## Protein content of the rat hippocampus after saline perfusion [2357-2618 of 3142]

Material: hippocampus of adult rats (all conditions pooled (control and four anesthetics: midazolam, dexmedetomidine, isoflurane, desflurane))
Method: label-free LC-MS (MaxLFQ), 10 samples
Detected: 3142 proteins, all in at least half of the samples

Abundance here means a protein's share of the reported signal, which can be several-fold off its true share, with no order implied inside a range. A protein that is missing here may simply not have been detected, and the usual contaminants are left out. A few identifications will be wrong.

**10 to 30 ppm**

| Gene name | Description |
| --- | --- |
| Abhd6 | Monoacylglycerol lipase ABHD6 |
| Acad8 | Acyl-CoA dehydrogenase family, member 8 |
| Acads | Short-chain specific acyl-CoA dehydrogenase, mitochondrial |
| Acap2 | Arf-GAP with coiled-coil, ANK repeat and PH domain-containing protein 2 |
| Ache | Acetylcholinesterase |
| Acox1 | Peroxisomal acyl-coenzyme A oxidase 1 |
| Acss2 | Propionate--CoA ligase |
| Adam10 | Disintegrin and metalloproteinase domain-containing protein 10 |
| Adam11 | ADAM metallopeptidase domain 11 |
| Adrm1 | Proteasomal ubiquitin receptor ADRM1 |
| Ajm1 | Apical junction component 1 homolog |
| Ap3s1 | Adaptor related protein complex 3 subunit sigma 1 |
| Ap3s2 | Adaptor related protein complex 3 subunit sigma 2 |
| Apool | MICOS complex subunit |
| Arfgef1 | Brefeldin A-inhibited guanine nucleotide-exchange protein 1 |
| Arhgap21 | Rho GTPase-activating protein 21 |
| Arhgap32 | Rho GTPase activating protein 32 |
| Arhgap5 | Rho GTPase-activating protein 5 |
| Arl1 | ADP-ribosylation factor-like protein 1 |
| Arl2 | ADP-ribosylation factor-like protein 2 |
| Atat1 | Alpha-tubulin N-acetyltransferase 1 |
| Atpaf1 | ATP synthase mitochondrial F1 complex assembly factor 1 |
| Atxn2l | Atxn2l protein |
| Avl9 | AVL9 cell migration associated |
| Babam2 | BRISC and BRCA1-A complex member 2 |
| Bclaf1 | BCL2-associated transcription factor 1, isoform CRA_a |
| Bpnt2 | Golgi-resident adenosine 3',5'-bisphosphate 3'-phosphatase |
| Brox | BRO1 domain-containing protein BROX |
| Cacna1a | Voltage-dependent P/Q-type calcium channel subunit alpha-1A |
| Cacng3 | Voltage-dependent calcium channel gamma-3 subunit |
| Cacng8 | Voltage-dependent calcium channel gamma-8 subunit |
| Cadps2 | Calcium dependent secretion activator 2 |
| Cald1 | Non-muscle caldesmon |
| Capn5 | Calpain-5 |
| Carm1 | Translocase of inner mitochondrial membrane 29 |
| Cars2 | Probable cysteine--tRNA ligase, mitochondrial |
| Cast | Calpastatin |
| Cav1 | Caveolin-1 |
| Cbr3 | Carbonyl reductase [NADPH] 3 |
| Cbr4 | 3-oxoacyl-[acyl-carrier-protein] reductase |
| Cbx5 | Cbx5 protein |
| Ccdc22 | Coiled-coil domain-containing protein 22 |
| Cck | Cholecystokinin |
| Ccsap |  |
| Cdc42se2 | CDC42 small effector protein 2 |
| Cenpv | Centromere protein V |
| Chchd4 | Mitochondrial intermembrane space import and assembly protein 40 |
| Chid1 | Chitinase domain-containing protein 1 |
| Chkb | Choline/ethanolamine kinase |
| Chmp1a | Charged multivesicular body protein 1A |
| Chmp7 | Charged multivesicular body protein 7 |
| Ckap4 | Cytoskeleton-associated protein 4 |
| Clmn | Calmin |
| Clpb | Mitochondrial disaggregase |
| Clptm1 |  |
| Cluh | Clustered mitochondria protein homolog |
| Cope | Coatomer subunit epsilon |
| Copz1 | Coatomer subunit zeta |
| Cpne4 | Copine-4 |
| Cpne7 | Copine-7 |
| Cpsf6 | Cleavage and polyadenylation specificity factor subunit 6 |
| Cpt1a | Carnitine O-palmitoyltransferase 1, liver isoform |
| Creld1 | Protein disulfide isomerase Creld1 |
| Cryzl1 | Crystallin zeta like 1 |
| Csnk1d | Casein kinase I isoform delta |
| Ctsa |  |
| Ctsl | Procathepsin L |
| Cul4a | Cullin-4A |
| Daam1 | Dishevelled associated activator of morphogenesis 1 |
| Denr | Density-regulated protein |
| Dlgap1 | Disks large-associated protein 1 |
| Dlgap2 | Disks large-associated protein 2 |
| Dmd | Dystrophin |
| Dnajb1 | DnaJ (Hsp40) homolog, subfamily B, member 1 (Predicted), isoform CRA_b |
| Dnajb11 | DnaJ homolog subfamily B member 11 |
| Dnajb6 | DnaJ homolog subfamily B member 6 |
| Dnal1 | Dynein axonemal light chain 1 |
| Dock3 | Dedicator of cyto-kinesis 3 |
| Dpy30 | Protein dpy-30 homolog |
| Eif3h | Eukaryotic translation initiation factor 3 subunit H |
| Eif4a3 | Eukaryotic initiation factor 4A-III |
| Elavl3 | ELAV-like protein |
| Elmo2 | Engulfment and cell motility 2 |
| Emc8 | ER membrane protein complex subunit 8 |
| Entpd2 | Ectonucleoside triphosphate diphosphohydrolase 2 |
| Esyt2 | Extended synaptotagmin-2 |
| F7ESR8 |  |
| Faah | Fatty-acid amide hydrolase 1 |
| Fam114a2 | Family with sequence similarity 114, member A2 |
| Fam131b | Protein FAM131B |
| Fam177a1 |  |
| Fam98b | Family with sequence similarity 98, member B |
| Fbxo41 | F-box protein 41 |
| Fbxo6 | F-box only protein 6 |
| Fibp | Fibp protein |
| Fsd1l | Fibronectin type III and SPRY domain containing 1-like |
| Fundc1 | FUN14 domain-containing protein 1 |
| Galm | Galactose mutarotase |
| Gamt | Guanidinoacetate N-methyltransferase |
| Gclm | Glutamate--cysteine ligase regulatory subunit |
| Gipc1 | PDZ domain-containing protein GIPC1 |
| Gla | Alpha-galactosidase |
| Gmpr2 | GMP reductase |
| Gng8 | Guanine nucleotide-binding protein G(I)/G(S)/G(O) subunit gamma-8 |
| Gnpda1 | Glucosamine-6-phosphate isomerase |
| Grm7 | Metabotropic glutamate receptor 7 |
| Gsdme | Gasdermin E |
| Gys1 | Glycogen [starch] synthase, muscle |
| Hccs | Holocytochrome c-type synthase |
| Hcn1 | Potassium/sodium hyperpolarization-activated cyclic nucleotide-gated channel 1 |
| Hdac6 | Protein deacetylase HDAC6 |
| Hddc3 | Guanosine-3',5'-bis(diphosphate) 3'-pyrophosphohydrolase MESH1 |
| Hsd17b11 | Estradiol 17-beta-dehydrogenase 11 |
| Ide | Insulin-degrading enzyme |
| Inf2 | Inverted formin-2 |
| Iqsec2 | IQ motif and Sec7 domain ArfGEF 2 |
| Iqsec3 | IQ motif and SEC7 domain-containing protein 3 |
| Itm2b | Integral membrane protein 2B |
| Itm2c | Integral membrane protein 2C |
| Jup | Junction plakoglobin |
| Kcna6 | Potassium voltage-gated channel subfamily A member 6 |
| Kcnc1/Kcnc4 | Voltage-gated potassium channel KCNC1 |
| Kcnq2 | Potassium voltage-gated channel subfamily KQT member 2 |
| Khdrbs3 | KH domain-containing, RNA-binding, signal transduction-associated protein 3 |
| Kiaa1549 | KIAA1549 homolog |
| Kif3a | Kinesin-like protein |
| Kifap3 | Kinesin-associated protein 3 |
| Lamp2 | Lysosome-associated membrane glycoprotein 2 |
| Lamp5 | Lysosome-associated membrane glycoprotein 5 |
| Lamtor5 | Ragulator complex protein LAMTOR5 |
| Limch1 | LIM and calponin homology domains 1 |
| Lnpep | Leucyl-cystinyl aminopeptidase |
| LOC100911713 |  |
| LOC100912478 | Vacuolar ATPase assembly integral membrane protein Vma21 |
| Lpgat1l1 | LRRGT00013 |
| Lypla1 | Acyl-protein thioesterase 1 |
| Lyrm4 | LYR motif containing 4 |
| Lzic | Protein LZIC |
| M0R970 |  |
| Magi2 | Membrane-associated guanylate kinase, WW and PDZ domain-containing protein 2 |
| Mbnl2 | Muscleblind-like protein 2 |
| Mecr | Enoyl-[acyl-carrier-protein] reductase, mitochondrial |
| Mesd | LRP chaperone MESD |
| Micu3 | Calcium uptake protein 3, mitochondrial |
| Mien1 | Migration and invasion enhancer 1 |
| Msra | Mitochondrial peptide methionine sulfoxide reductase |
| Myadm | Myeloid-associated differentiation marker |
| Myg1 | MYG1 exonuclease |
| Mylk | Myosin light chain kinase, smooth muscle |
| Naga | Alpha-N-acetylgalactosaminidase |
| Nbas | NBAS subunit of NRZ tethering complex |
| Ncln | BOS complex subunit NCLN |
| Ndel1 | Nuclear distribution protein nudE-like 1 |
| Nedd4l | HECT-type E3 ubiquitin transferase |
| Nfu1 | NFU1 iron-sulfur cluster scaffold homolog, mitochondrial |
| Nqo1 | NAD(P)H dehydrogenase [quinone] 1 |
| Nrn1 | Neuritin |
| Nt5c3b | 7-methylguanosine phosphate-specific 5'-nucleotidase |
| Nucks1 | Nuclear ubiquitous casein and cyclin-dependent kinase substrate 1 |
| Nudt5 | ADP-sugar pyrophosphatase |
| Nudt9 | ADP-ribose pyrophosphatase, mitochondrial |
| Oscp1 | Protein OSCP1 |
| Pam16 | Presequence translocase associated motor 16 |
| Pank4 | 4'-phosphopantetheine phosphatase |
| Pbdc1 | Polysaccharide biosynthesis domain containing 1 |
| Pdp1 | [Pyruvate dehydrogenase [acetyl-transferring]]-phosphatase 1, mitochondrial |
| Pecr | Peroxisomal trans-2-enoyl-CoA reductase |
| Pex14 | Peroxisomal membrane protein PEX14 |
| Pgam5 | Serine/threonine-protein phosphatase PGAM5, mitochondrial |
| Pgap1 | GPI inositol-deacylase |
| Phaf1 | Phagosome assembly factor 1 |
| Pir | Pirin |
| Pitpnm2 | Phosphatidylinositol transfer protein, membrane-associated 2 |
| Pitrm1 | Pitrilysin metalloproteinase 1 |
| Plbd2 | Putative phospholipase B-like 2 |
| Plcl2 | Phosphoinositide phospholipase C |
| Plgrkt | Plasminogen receptor (KT) |
| Plppr4 | Phospholipid phosphatase-related protein type 4 |
| Pmpcb | Mitochondrial-processing peptidase subunit beta |
| Ppp2r5a | Serine/threonine-protein phosphatase 2A 56 kDa regulatory subunit |
| Ppp6r2 | Protein phosphatase 6, regulatory subunit 2 |
| Prtfdc1 |  |
| Prxl2b | Prostamide/prostaglandin F synthase |
| Ptbp1 | Polypyrimidine tract-binding protein 1 |
| Ptgr3 | 15-oxoprostaglandin 13-reductase |
| Ptp4a2 | Protein tyrosine phosphatase type IVA 2 |
| Ptpre | Receptor-type tyrosine-protein phosphatase epsilon |
| Rab22a | RAB22A, member RAS oncogene family |
| Ralgapb | Ral GTPase-activating protein subunit beta |
| Rbm39 | RNA-binding protein 39 |
| Rbm8a | RNA-binding protein 8A |
| Rcc1 | Regulator of chromosome condensation 1 |
| Rdh11 | NADP-retinol dehydrogenase |
| Renbp | N-acylglucosamine 2-epimerase |
| Rgs7bp | Regulator of G-protein signaling 7-binding protein |
| Rimbp2 | RIMS-binding protein 2 |
| Rin1 | Ras and Rab interactor 1 |
| Ro60 | RNA-binding protein RO60 |
| Rpl35a | Large ribosomal subunit protein eL33 |
| Rragc | Ras-related GTP-binding protein |
| Rtca | RNA 3'-terminal phosphate cyclase |
| Rundc3a | RUN domain-containing protein 3A |
| Sap18 | Histone deacetylase complex subunit SAP18 |
| Sarnp | SAP domain-containing ribonucleoprotein |
| Sars2 | Serine--tRNA ligase, mitochondrial |
| Sat2 |  |
| Sdhd | Succinate dehydrogenase [ubiquinone] cytochrome b small subunit, mitochondrial |
| Sdsl | Serine dehydratase-like |
| Sec23ip | SEC23-interacting protein |
| Sema4a | Semaphorin-4A |
| Sez6l2 | Seizure 6-like protein 2 |
| Sf3a1 | Splicing factor 3A subunit 1 |
| Shisa4 | Proline rich membrane protein |
| Sipa1l1 | Signal-induced proliferation-associated 1-like protein 1 |
| Sirt3 | NAD-dependent protein deacetylase |
| Slc22a23 | Solute carrier family 22 member 23 |
| Slc30a1 | Proton-coupled zinc antiporter SLC30A1 |
| Slc39a10 | Solute carrier family 39 member 10 |
| Slirp | SRA stem-loop-interacting RNA-binding protein, mitochondrial |
| Smarcc2 | SWI/SNF related, matrix associated, actin dependent regulator of chromatin, subfamily c, member 2 |
| Snrpa | U1 small nuclear ribonucleoprotein A |
| Snx30 | Sorting nexin-30 |
| Spcs2 | Signal peptidase complex subunit 2 |
| Spg7 | Mitochondrial inner membrane m-AAA protease component paraplegin |
| Srp54 | Signal recognition particle subunit SRP54 |
| Srsf4 | Serine and arginine rich splicing factor 4 |
| Ssr4 | Translocon-associated protein subunit delta |
| Stat1 | Signal transducer and activator of transcription |
| Stk32c | Serine/threonine-protein kinase 32C |
| Syap1 | Synapse-associated protein 1 |
| Synrg | Synergin gamma |
| Tamm41 | Phosphatidate cytidylyltransferase, mitochondrial |
| Tcea1 | Transcription elongation factor A protein 1 |
| Tfrc | Transferrin receptor protein 1 |
| Tmed7 | Transmembrane emp24 domain-containing protein 7 |
| Tmed9 | Transmembrane emp24 domain-containing protein 9 |
| Tmod1 | Tropomodulin-1 |
| Tnc | Tenascin |
| Tnpo1 | Transportin-1 |
| Tomm7 | Mitochondrial import receptor subunit TOM7 homolog |
| Tph2 | Tryptophan 5-hydroxylase 2 |
| Traf3 | TNF receptor-associated factor |
| Trappc10 | Trafficking protein particle complex subunit 10 |
| Trappc2l | Trafficking protein particle complex subunit 2-like protein |
| Trappc9 | Trafficking protein particle complex subunit 9 |
| Trim32 | E3 ubiquitin-protein ligase TRIM32 |
| Trmt112 | Multifunctional methyltransferase subunit TRM112-like protein |
| Tspan7 | Tetraspanin |
| Ttyh3 | Protein tweety homolog |
| U2af1l4 | Splicing factor U2AF 26 kDa subunit |
| Ube3c | Ubiquitin-protein ligase E3C |
| Ube4a | Ubiquitin conjugation factor E4 A |
| Ubl4a | Ubiquitin-like protein 4A |
| Ufd1 | Ubiquitin recognition factor in ER-associated degradation protein 1 |
| Usp15 | Ubiquitin carboxyl-terminal hydrolase 15 |
| Vamp3 | Vesicle-associated membrane protein 3 |
| Vps13a | Vacuolar protein sorting 13 homolog A |
| Wdr54 | WD repeat domain 54 |
| Wipi2 | WD repeat domain phosphoinositide-interacting protein 2 |
| Zmpste24 | CAAX prenyl protease |
| Znrd2 | Zinc ribbon domain containing 2 |
| Zyx | Zyxin |